== Arabidopsis thaliana DELTA-OAT – Ornithine aminotransferase, mitochondrial ==

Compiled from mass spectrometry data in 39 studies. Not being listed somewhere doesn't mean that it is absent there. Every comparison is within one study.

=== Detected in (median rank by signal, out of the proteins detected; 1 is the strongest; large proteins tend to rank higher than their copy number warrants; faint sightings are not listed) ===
* cell suspension culture	#1100 of 4800 (1 study)
* seed	#1600 of 7800 (1 study)
* mature pollen	#1200 of 3700 (1 study)
* seedling	#1700 of 4900 (11 studies, middle half 1300 to 2500)
* cultured cells	#1600 of 3500 (3 studies, 1500 to 2000)
* leaf	#1900 of 4000 (2 studies, 1700 to 2100)
* shoot	#2600 of 6100 (2 studies, 1700 to 3500)
* root	#2900 of 7100 (4 studies, 2800 to 4200)
* whole plant	#2500 of 4600 (5 studies, 1300 to 5400)
* leaf epidermis (Arabidopsis thaliana with Fusarium graminearum)	#2500 of 3600 (1 study)

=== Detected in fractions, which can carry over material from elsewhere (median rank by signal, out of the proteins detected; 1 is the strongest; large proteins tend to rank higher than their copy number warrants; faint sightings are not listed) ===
* hypocotyl, cytosol	#540 of 2900 (1 study)
* seed, polysomes	#960 of 5300 (1 study)
* seed, monosomes	#1700 of 6300 (1 study)
* cell suspension culture, soluble fraction	#1700 of 6000 (1 study)

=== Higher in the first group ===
* pNHP2 line vs wild type — leaves of 28-day-old Arabidopsis thaliana plants — 1.6-fold (n=3)
* imbibed (48 h) vs after-ripened seeds, monosomal fraction — seeds of Arabidopsis thaliana accession Col-0 — 4.1-fold (n=3)
* imbibed (48 h) vs freshly harvested seeds, polysomal fraction — seeds of Arabidopsis thaliana accession Col-0 — 6.2-fold (n=3)
* imbibed (48 h) vs after-ripened seeds, monosomal fraction — seeds of Arabidopsis thaliana accession Cvi-0 — 1.8-fold (n=3)
* gun1-101 clpc1 double mutant (20 days) vs wild type (11 days) — seedlings of Arabidopsis thaliana Col-0 — 1.9-fold (n=3)
* 150 mM NaCl for 2 days vs untreated, in Col-0 — seedlings of Arabidopsis thaliana Col-0 — 3-fold (n=3)
* snap33-1 mutant vs wild type — 12-day-old Arabidopsis thaliana seedlings — 1.6-fold (n=3)
* lon1-1 mutant vs wild type Col-0 — 8-day-old dark-grown seedlings of Arabidopsis thaliana — 2.1-fold (n=3)
* proUBQ10::sfGFP-MfnG (OMY-producing) vs wild type — shoots of 14-day-old Arabidopsis thaliana seedlings grown on MS Gelzan plates — 1.5-fold (n=3)
* carbon starvation vs control with carbon — Arabidopsis thaliana Col-0 plants — 1.9-fold (n=4)
* nitrogen starvation vs control with nitrogen — Arabidopsis thaliana Col-0 plants — 1.6-fold (n=4)
* carbon starvation vs control with carbon, in atg5 knockout — Arabidopsis thaliana plants — 2.5-fold (n=4)
* carbon starvation vs control with carbon, in atg7 knockout — Arabidopsis thaliana plants — 1.9-fold (n=4); this study has 2 more such comparisons

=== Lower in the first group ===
* 72 h vs 48 h after imbibition — seeds of Arabidopsis thaliana Col-0 — 2.7-fold (n=3)
* Cvi-0 vs Col-0, imbibed seeds, polysomal fraction — seeds of Arabidopsis thaliana accession Cvi-0 vs seeds of Arabidopsis thaliana accession Col-0 — 2.2-fold (n=3)
* 48 h white light vs 0 h (etiolated) — whole seedlings of Arabidopsis thaliana Col-0 grown 3 days in the dark — 1.9-fold (n=3)
* 72 h white light vs 0 h (etiolated) — whole seedlings of Arabidopsis thaliana Col-0 grown 3 days in the dark — 2.8-fold (n=3)
* 96 h white light vs 0 h (etiolated) — whole seedlings of Arabidopsis thaliana Col-0 grown 3 days in the dark — 3.4-fold (n=3)
* nitrogen starvation vs control with nitrogen, in atg5 knockout — Arabidopsis thaliana plants — 3.5-fold (n=4)
* nitrogen starvation vs control with nitrogen, in atg8 nine-gene mutant — Arabidopsis thaliana plants — 3.3-fold (n=4)

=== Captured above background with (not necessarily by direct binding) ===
* IMTACT affinity-purified vs crude mitochondrial fraction, flower buds — mitochondria from flower buds of Arabidopsis thaliana expressing the IMTACT construct — 2.1-fold (n=4)
* mtIF3-HA pull-down vs wild-type control pull-down — anti-HA pull-downs from mitochondria purified from Arabidopsis thaliana — 9.6-fold (n=2)
* MTF BirA mitochondrial pull-down vs wild-type control pull-down — streptavidin pull-downs of mitochondria from Arabidopsis thaliana root cell cultures — 3.5-fold (n=3)
* mRACE pull-down of MTF-labelled mitochondria vs wild-type negative control, root cultures — mRACE affinity purifications from Arabidopsis thaliana root cultures — 3.9-fold (n=3)
* mRACE pull-down of MTF-labelled mitochondria vs wild-type negative control, seedlings — mRACE affinity purifications from seedlings of Arabidopsis thaliana — 3.1-fold (n=4)